## ZBTB11 – Zinc finger and BTB domain-containing protein 11, Homo sapiens

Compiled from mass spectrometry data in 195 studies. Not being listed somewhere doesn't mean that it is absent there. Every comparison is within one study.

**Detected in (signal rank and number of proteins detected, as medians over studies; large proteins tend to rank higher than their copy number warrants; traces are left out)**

- 2-cell embryo: no. 1100 of 6100 (1 study)
- germinal vesicle oocytes: no. 1200 of 6000 (1 study)
- T-REx-293 cells: no. 2400 of 8900 (1 study)
- NALM-6 cells: no. 2300 of 8100 (1 study)
- NCI-H929 cells: no. 2400 of 8500 (1 study)
- BLM cells: no. 2600 of 7700 (1 study)
- cultured breast cell line: no. 2500 of 6900 (1 study)
- urothelial cells (Homo sapiens with BK polyomavirus): no. 2600 of 7500 (1 study)
- TIG-3 cells: no. 2500 of 6700 (1 study)
- SK-MEL-147 cells: no. 2700 of 8000 (1 study)
- urothelial cells: no. 2700 of 7500 (1 study)
- LPS141 cells: no. 2900 of 8200 (1 study)
- LNCaP AI cells: no. 2600 of 6700 (1 study)
- JJN-3 cells: no. 3000 of 8400 (1 study)
- SK-MEL-2 cells: no. 3000 of 8000 (1 study)
- cancer cell lines: no. 2900 of 7300 (1 study)
- MEL202 R625G-DEG cells: no. 3000 of 7900 (1 study)
- OCI-Ly1 cells: no. 3100 of 7900 (1 study)
- 1321N1 cells: no. 3600 of 11000 (1 study)
- KBM-7 cells: no. 3100 of 7500 (1 study)
- T-ALL cells: no. 3100 of 7500 (1 study)
- HT-1080 cells: no. 3300 of 8500 (2 studies, 3300 to 3400)
- tonsil: no. 2600 of 5000 (1 study)
- MCF-7 cells: no. 3400 of 8000 (6 studies, 3200 to 5500)
- RC-K8 cells: no. 3300 of 7800 (1 study)
- cervical squamous cell carcinoma cells: no. 3000 of 6300 (1 study)
- HEL92.1.7 cells: no. 2900 of 5800 (1 study)
- Ramos cells: no. 3200 of 6800 (1 study)
- A549-ACE2 cells (Homo sapiens with Severe acute respiratory syndrome coronavirus 2): no. 3100 of 6300 (1 study)
- renal proximal tubular epithelial cells (Homo sapiens with BK polyomavirus): no. 3400 of 7500 (1 study)
- NCI-H1975 cells: no. 3500 of 7900 (1 study)
- MOLT-4 cells: no. 2900 of 5600 (2 studies, 2400 to 3500)
- ME-1 cells: no. 3000 of 5800 (1 study)
- renal proximal tubular epithelial cells: no. 3400 of 7500 (1 study)
- A549-ACE2 cells: no. 3100 of 6300 (1 study)
- MD55A3 cells: no. 3500 of 7700 (1 study)
- Kasumi-1 cells: no. 2700 of 4500 (2 studies, 1700 to 3800)
- A431 cells: no. 3600 of 8000 (2 studies, 3000 to 4200)
- MDA-MB-231 cells: no. 3600 of 7700 (5 studies, 3100 to 5600)
- HFFF-TERT fibroblasts (Homo sapiens with human cytomegalovirus): no. 3500 of 7300 (1 study)
- 22Rv1 cells: no. 3600 of 7300 (1 study)
- SK-MEL-28 cells: no. 4300 of 11000 (1 study)
- Ewing sarcoma cells: no. 3600 of 7300 (1 study)
- A375R cells: no. 3200 of 5600 (1 study)
- LS180 cells: no. 4400 of 11000 (1 study)
- mesenchymal stem cells: no. 3600 of 7200 (2 studies, 3000 to 4100)
- SUM159PT cells: no. 3500 of 6800 (2 studies, 2500 to 4500)
- D283 Med cells: no. 4200 of 9600 (1 study)
- Flp-In T-REx 293 cells: no. 3900 of 8300 (1 study)
- A673 cells: no. 3300 of 5900 (2 studies, 2500 to 4100)
- RCC4 cells: no. 3500 of 6300 (1 study)
- RKO cells: no. 3700 of 7300 (3 studies, 3200 to 4700)
- NCI-H2030 cells: no. 3900 of 7900 (1 study)
- HEK293 cells: no. 4000 of 8200 (10 studies, middle half 3500 to 4800)
- RPMI 8226 cells: no. 3100 of 4900 (1 study)
- soleus muscle: no. 3400 of 5800 (1 study)
- KG-1a cells: no. 3500 of 6000 (1 study)
- MDA-MB-468 cells: no. 4700 of 11000 (1 study)
- fibroblasts (Homo sapiens with Human betaherpesvirus 5): no. 3800 of 6900 (1 study)
- HAP1 cells: no. 4200 of 8300 (2 studies, 3500 to 4800)
- colon cancer cells: no. 3600 of 6100 (1 study)
- CD34+ hematopoietic stem/progenitor cells: no. 3800 of 7000 (1 study)
- KG-1 cells: no. 3600 of 6000 (1 study)
- T cells: no. 3400 of 5400 (1 study)
- MV4-11 cells: no. 3300 of 4900 (2 studies, 1500 to 5000)
- NB4 cells: no. 3600 of 6000 (1 study)
- BT-20 cells: no. 4200 of 8100 (1 study)
- SET-2 cells: no. 3600 of 5900 (1 study)
- ML-2 cells: no. 3600 of 5800 (1 study)
- U937 cells: no. 4100 of 7300 (1 study)
- MOLM-13 cells: no. 3600 of 5800 (1 study)
- HCT116 cells: no. 4100 of 7300 (8 studies, middle half 3900 to 4200)
- CD4+ T cells: no. 4200 of 7700 (1 study)
- PLB-985 cells: no. 3700 of 5900 (1 study)
- UT-7 cells: no. 3800 of 5900 (1 study)
- Jurkat cells: no. 4300 of 7600 (6 studies, 2500 to 5500)
- giant cell tumor of bone cells: no. 4200 of 7000 (1 study)
- EOL-1 cells: no. 3800 of 5900 (1 study)
- KCNR cells: no. 4700 of 8700 (1 study)
- MCF7 and T47D cells: no. 4300 of 7400 (1 study)
- HEK293T cells: no. 4500 of 8100 (8 studies, middle half 3500 to 5200)
- SEM cells: no. 4500 of 8100 (1 study)
- THP-1 cells: no. 3900 of 6100 (4 studies, 1500 to 4100)
- HT-29 cells: no. 4300 of 7500 (3 studies, 4300 to 6700)
- Hs 578T cells: no. 3800 of 5600 (2 studies, 3700 to 3800)
- SD-1 cells: no. 3800 of 5700 (1 study)
- MIA PaCa-2 cells: no. 4300 of 7300 (2 studies, 3400 to 5300)
- HCCLM3 cells: no. 3900 of 5800 (1 study)
- K029A cells: no. 4100 of 6600 (1 study)
- U2OS cells: no. 4400 of 7600 (3 studies, 3900 to 6300)
- SW620 cells: no. 4500 of 7900 (1 study)
- A549 cells (Homo sapiens with Influenza A virus): no. 4800 of 8800 (2 studies, 3500 to 6100)
- SH-SY5Y cells: no. 4800 of 8700 (5 studies, 3800 to 5600)
- Huh7 cells (Homo sapiens with MERS coronavirus): no. 4300 of 6900 (1 study)
- SW480 cells: no. 4600 of 7900 (3 studies, 3100 to 5600)
- MAST109 cells: no. 4800 of 8700 (1 study)
- KYSE-270 cells: no. 4700 of 8300 (1 study)
- MM.1S cells: no. 4000 of 5900 (3 studies, 2600 to 4600)
- K562 cells: no. 4500 of 7600 (8 studies, middle half 3700 to 5000)
- peripheral blood mononuclear cells: no. 4100 of 6300 (1 study)
- fibroblasts: no. 4400 of 7200 (2 studies, 4000 to 4800)
- KM12 cells: no. 4300 of 6700 (1 study)
- OCI-AML2 cells: no. 4100 of 6100 (1 study)
- HFFF-TERT fibroblasts (Homo sapiens with Human betaherpesvirus 5): no. 4100 of 6200 (1 study)
- Huh7 cells (Homo sapiens with Severe acute respiratory syndrome coronavirus 2): no. 4600 of 7600 (1 study)
- SIG-M5 cells: no. 4000 of 5800 (1 study)
- SU.86.86 cells: no. 4700 of 7900 (1 study)
- N/TERT-1 keratinocytes: no. 4400 of 6900 (1 study)
- OCI-AML5 cells: no. 4100 of 5900 (1 study)
- Calu-3 cells: no. 4600 of 7400 (1 study)
- CD8+ CAR-T cells: no. 4300 of 6400 (1 study)
- gastric cancer cell lines: no. 4700 of 7500 (1 study)
- HepG2 cells: no. 4800 of 7700 (2 studies, 4400 to 5200)
- A375 cells: no. 4200 of 6100 (3 studies, 3500 to 4400)
- 293T cells (Homo sapiens with Severe acute respiratory syndrome coronavirus 2): no. 4800 of 7600 (1 study)
- SNU-C5 cells (Homo sapiens with Escherichia coli): no. 5200 of 9100 (1 study)
- Calu-3 cells (Homo sapiens with Severe acute respiratory syndrome coronavirus 2): no. 4700 of 7400 (1 study)
- glioblastoma cells: no. 4700 of 7200 (1 study)
- SNU-C5 cells: no. 5000 of 8000 (1 study)
- OVCAR-3 cells: no. 4800 of 7300 (1 study)
- 293T cells: no. 4800 of 7600 (1 study)
- ARPE-19 cells: no. 5100 of 8300 (1 study)
- Merkel cell carcinoma xenograft tumor (Homo sapiens with Mus musculus): no. 5800 of 11000 (1 study)
- NB1 cells: no. 4600 of 6700 (1 study)
- Mast97 cells: no. 5300 of 8700 (1 study)
- hTERT RPE-1 cells: no. 4800 of 7100 (1 study)
- OV231 cells: no. 4800 of 7200 (1 study)
- osteosarcoma cells: no. 4800 of 7100 (1 study)
- lymphoma cell lines: no. 5400 of 9100 (1 study)
- TEX cells: no. 4700 of 6800 (1 study)
- embryoid bodies: no. 5500 of 9500 (1 study)
- trophectoderm-like cells: no. 5300 of 8600 (1 study)
- bone marrow mesenchymal stem cells: no. 4800 of 7100 (1 study)
- HFFF2 cells (Homo sapiens with Human betaherpesvirus 5): no. 4700 of 6800 (1 study)
- VCaP cells: no. 4800 of 7100 (1 study)
- Huh7 cells: no. 5000 of 7600 (5 studies, 4600 to 5500)
- HaCaT cells: no. 5300 of 8400 (1 study)
- kidney tubular epithelial cells: no. 5600 of 9200 (1 study)
- A549 cells: no. 5500 of 8700 (2 studies, 5000 to 6000)
- SK-N-BE(2) cells: no. 5100 of 7600 (1 study)
- induced pluripotent stem cells: no. 5800 of 9600 (1 study)
- cultured cancer cells: no. 5400 of 8300 (1 study)
- PSN1 cells: no. 5700 of 8900 (1 study)
- LS1034 cells: no. 5400 of 7900 (1 study)
- prostate cancer cells: no. 6100 of 9600 (1 study)
- PC-3 cells: no. 5700 of 8300 (2 studies, 5100 to 6300)
- NCI-H660 cells: no. 6200 of 9500 (1 study)
- DLD-1 cells: no. 6200 of 9300 (2 studies, 5800 to 6600)
- PANC-1 cells: no. 6000 of 8600 (1 study)

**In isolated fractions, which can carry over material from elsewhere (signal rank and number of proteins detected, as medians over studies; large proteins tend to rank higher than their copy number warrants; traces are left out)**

- HEK293T cells, microsomes: no. 1000 of 6400 (1 study)
- HEK293 cells, polysome fractions 11-20: no. 670 of 2300 (1 study)
- Huh7 cells, nucleus: no. 1000 of 4200 (1 study)
- H1299 cells, nuclear inclusions: no. 990 of 3300 (1 study)

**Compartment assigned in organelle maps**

- nucleus: NCI-H727 cells, iNeurons
- nucleoplasm: HEK293 cells
- nucleus/chromatin: U2OS cells

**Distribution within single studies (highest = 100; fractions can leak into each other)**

- ME-1 cells 100, HEL92.1.7 cells 99, KG-1a cells 69, ML-2 cells 65, down to SKM-1 cells 30
- BLM cells 100, Jurkat cells 98, SK-MEL-147 cells 91, LPS141 cells 85, down to NCI-H2030 cells 45
- fractions of HEK293T cells: microsomes 100, REEP5-positive ER membrane vesicles 42, whole 28
- fractions of HEK293T cells: microsomes 100, SEC61b-positive ER membrane vesicles 57, whole 27

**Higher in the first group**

- human 22Rv1 prostate cancer cells vs human RWPE-1 benign prostate epithelial cells | 22Rv1 prostate cancer cells vs benign RWPE-1 cells, both in MEM | 1.6x (n=3)
- human A549 lung adenocarcinoma cells expressing ACE2 and H2B-mRFP, infected with SARS-CoV-2 | MDM2 knockout vs non-targeting control, both infected with SARS-CoV-2 | quantified only in MDM2 knockout (n=4)
- patient-derived GNS166 glioma stem cells cultured as adherent neural stem cell cultures | 5 µM FRB56 vs untreated | 1.8x (n=4)
- crude chromatin fraction of human HEK293 cells | heat shock vs control | 1.6x (n=3)
- human HEK293T cells | MG132 vs DMSO in complete medium | 3.1x (n=4)
- human HEK293T cells | MLN4924 vs DMSO in complete medium | 1.9x (n=4)
- human HFFF-TERT fibroblasts | MG132 (from 2 h after infection) vs no MG132, in vaccinia virus infection at 12 h | 1.9x (n=3)
- human HT-1080 fibrosarcoma cells | elesclomol with CuCl2 vs vehicle (DMSO) | 1.3x (n=3)
- human Ff-I01 iPSCs differentiated into hepatocyte-like cells in 2D culture | day 7 of differentiation vs day 0 iPSCs | 1.7x (n=3)
- human induced pluripotent stem cell-derived retinal pigment epithelium monolayers | 12 h after enzymatic dissociation vs undissociated monolayer | 1.4x (n=3)
- human SK-N-BE2 neuroblastoma cells | VZV infection (48 h) vs uninfected | 1.8x (n=12)
- chromatin fraction of human U2OS cells | H2O2 (20 min) vs untreated | 2x (n=4)

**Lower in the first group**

- human 1BR3-hTERT immortalized fibroblasts | 6 Gy irradiation (48 h) vs untreated, in PBRM1 knockout cells | 1.9x (n=2)
- primary B cells isolated from human peripheral blood and cultured | EBV infection (28 days) vs uninfected | 1.5x (n=3)
- human GSC456 glioblastoma stem cells | YRDC knockdown vs control knockdown, both in high threonine medium | 1.4x (n=4)
- human HCC827 lung adenocarcinoma cells | gefitinib-resistant HCC827/GR vs parental HCC827 | 1.7x (n=3)
- human HEK293T cells | chronic heat stress 39 °C for 4 days vs 37 °C, Hsp90β knockout | 1.5x (n=3)
- NP-40-insoluble fraction of human IMR90 lung fibroblasts | replicative senescent vs proliferative, both ATP-supplemented | 1.6x (n=4)
- human KOLF2.1J iPSCs differentiated into neurons in culture | day 14 of neuronal differentiation vs undifferentiated iPSCs | 1.5x (n=5)
- human KOLF2.1J iPSCs differentiated into neurons in culture | day 21 of neuronal differentiation vs undifferentiated iPSCs | 1.9x (n=5)
- human JeKo-1 mantle cell lymphoma cells with CRISPR activation | CTL019 CAR-T cells (3 days) vs no CAR-T cells, non-targeting control | 5x (n=3)
- human LM3 hepatocellular carcinoma cells | MALAT1 knockdown vs negative control | quantified only in control (n=3)
- human MDA-MB-231 breast cancer cells | CD44 siRNA knockdown vs control | 1.4x (n=3)
- human MDA-MB-231 breast cancer cells | palbociclib (7 days) vs DMSO, in serum-containing medium | 2x (n=2)
- human MDA-MB-231 breast cancer cells | palbociclib (7 days) vs DMSO, serum-free medium for the last 24 h | 1.7x (n=3)
- human MDA-MB-231 triple-negative breast cancer cells | radioresistant vs parental (radiosensitive) | 2x (n=3)
- human MM.1S multiple myeloma cells | E14 (1 µM, 18 h) vs DMSO | 1.6x (n=4)
- human MOLM-14 acute myeloid leukemia cells | 100 nM crenolanib vs DMSO control | 2.7x (n=3)
- human MOLM-14 acute myeloid leukemia cells | crenolanib plus HPI-1 combination vs DMSO control | 1.7x (n=3)
- human NCI-H1944 lung adenocarcinoma cells | IFN-γ (48 h) vs no IFN-γ, both with negative control siRNA | 1.5x (n=3)
- human PANC-1 pancreatic cancer cells | RMC-7977 (168 h) vs DMSO | 1.7x (n=3)
- human pancreatic ductal adenocarcinoma cells | JWJ-01-306 (5 h) vs DMSO | 3.3x (n=3)
- human pancreatic ductal adenocarcinoma cells | JWJ-01-306 (3 days) vs DMSO | 3.4x (n=3)
- human pancreatic ductal adenocarcinoma cells | sotorasib plus JWJ-01-306 vs sotorasib alone (3 days) | 2x (n=3)
- human pancreatic ductal adenocarcinoma cells | sotorasib plus JWJ-01-306 vs sotorasib alone (5 days) | 2x (n=3)
- human PC-3 prostate cancer cells | β-boswellic acid (50 µM, 48 h) vs untreated | 1.7x (n=3)
- human ReNcell neural stem cells differentiated into neurons | day 3 vs day 0 of neuronal induction, 2D culture | 1.8x (n=2)
- human ReNcell neural stem cells differentiated into neurons | day 8 vs day 0 of neuronal induction, 2D culture | 1.8x (n=2)
- human ReNcell neural stem cells differentiated into neurons | day 18 vs day 0 of neuronal induction, 2D culture | 1.8x (n=2)
- human SH-SY5Y neuroblastoma cells | differentiation for 10 days vs undifferentiated, wild type | 1.8x (n=3)
- human U251 glioblastoma cells under continuous temozolomide treatment | temozolomide for 6 days vs untreated | 1.8x (n=5)
- human U251 glioblastoma cells under continuous temozolomide treatment | temozolomide for 10 days vs untreated | 1.6x (n=5)

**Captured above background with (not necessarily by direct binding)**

- anti-FLAG pull-downs from human DU145 cells | SpCas9-Flag pull-down vs negative control pull-down | 2.9x (n=3)
- anti-IGF2BP3 or control IgG immunoprecipitates from human HCT116 cells | anti-IGF2BP3 pull-down with RNase wash vs control IgG, DMSO vehicle | quantified only in IGF2BP3 DMSO RNase (n=3)
- Strep-tag pull-downs from human HEK293T cell lysate with recombinant H1.2 bait vs Strep-tag pull-downs from human HEK293T cell lysate with no bait protein | H1.2 pull-down vs beads only | quantified only in H1.2 wild-type (n=3)
- anti-GFP chromatin pull-downs from human HEK293T cells with doxycycline-induced GFP-tagged protein | ZBTB11-GFP pull-down vs GFP alone | quantified only in ZBTB11-GFP (n=2)
- streptavidin pull-downs of biotinylated proteins from human HEK293T cells expressing miniTurbo fusions | MAFG miniTurbo pull-down (DMSO) vs NLS-miniTurbo control | quantified only in MAFG DMSO (n=2)
- streptavidin pull-downs of biotinylated proteins from human HEK293T cells expressing miniTurbo fusions | ZNF746 miniTurbo pull-down (DMSO) vs NLS-miniTurbo control | quantified only in ZNF746 DMSO (n=3)
- anti-FLAG pull-downs from human HEK293T cells transfected with N-terminal Strep-Flag-tagged constructs | CEP70 CC1-2 fragment pull-down vs RAF1 control pull-down | quantified only in CEP70 CC1-2 (n=6)
- native mononucleosome chromatin immunoprecipitates from human HEK293T cells | VPS72 antibody IP vs GFP antibody IP | 5x (n=2)
- His6-tagged bait pull-downs on m-IMAC columns from human MCF-7 cell lysate | His6-Max pull-down vs His6-GFP control pull-down | 4.8x (n=3, technical repeats)
- streptavidin pull-downs of biotinylated proteins from human RKO cells expressing TurboID-TRIM52 vs streptavidin pull-downs of biotinylated proteins from human RKO cells expressing TurboID-EGFP | TurboID-TRIM52 pull-down vs TurboID-EGFP pull-down, both with epoxomicin | 5.5x (n=3)
- nucleic acid affinity pull-downs from lysates of human THP-1 cells | poly(I:C) vs poly(C) | 30x (n=4)

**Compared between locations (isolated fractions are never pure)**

- Homo sapiens CD4+ T cells | nucleus vs cytosol, resting cells | 9.3x higher (n=3)
- Homo sapiens foreskin fibroblasts | nuclear vs cytoplasmic fraction, mock-infected | quantified only in Nucleus mock (n=3)
- Homo sapiens HEK293F cells | nuclear fraction vs cytoplasmic fraction | quantified only in nucleus input (n=4)
- human HEK293T cells expressing cleavable epitope-tagged REEP5 | microsomes vs cell lysate | 3.2x higher (n=3)
- human HEK293T cells expressing cleavable epitope-tagged SEC61b | microsomes vs cell lysate | 3.6x higher (n=3)
- Homo sapiens | RKO cells vs iPSCs | 2x higher (n=3)

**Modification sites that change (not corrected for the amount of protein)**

- S1050 phosphorylation (O95625): human OVCAR5 ovarian cancer cells | cisplatin for 24 h vs untreated, V5-CT45 cells | 2x lower (n=4)
- S511 phosphorylation (O95625): human BT-474 cells | 10% serum (10 min) vs untreated | 2x higher (n=4)
- S511 phosphorylation (O95625): human cardiac myocytes (HCM) in culture | 10% serum (10 min) vs untreated | 4.3x higher (n=4)
- S511 phosphorylation (O95625): human DLD-1 cells | 10% serum (10 min) vs untreated | 13x higher (n=4)
- S511 phosphorylation (O95625): human HaCaT cells | 10% serum (10 min) vs untreated | 21x higher (n=4)
- S511 phosphorylation (O95625): human HepG2 cells | 10% serum (10 min) vs untreated | 6x higher (n=4)
- S511 phosphorylation (O95625): human MIA PaCa-2 cells | 10% serum (10 min) vs untreated | 5.4x higher (n=4)
- S511 phosphorylation (O95625): human ML-1 cells | 10% serum (10 min) vs untreated | 4.2x higher (n=4)
- S511 phosphorylation (O95625): human WM239a melanoma cells stably expressing BRAF V600E | trametinib (1 µM, 2 h) vs DMSO | 3.9x lower (n=4)